== Arhgap27 (Rho GTPase-activating protein 27) in Rattus norvegicus ==

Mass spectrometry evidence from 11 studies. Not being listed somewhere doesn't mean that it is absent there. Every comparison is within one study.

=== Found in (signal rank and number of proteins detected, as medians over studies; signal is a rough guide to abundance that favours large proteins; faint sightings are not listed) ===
• kidney  no. 2100 of 7300 (3 studies, 1800 to 3900)
• spleen  no. 1200 of 2600 (1 study)
• NR8383 cells  no. 2400 of 6000 (1 study)
• kidney tubules  no. 2900 of 5900 (1 study)
• lung  no. 2800 of 5100 (3 studies, 1600 to 3400)
• spinal cord  no. 3200 of 6600 (3 studies, 3100 to 4400)
• glomerulus  no. 3400 of 6200 (1 study)
• cardiomyocytes  no. 3300 of 5500 (1 study)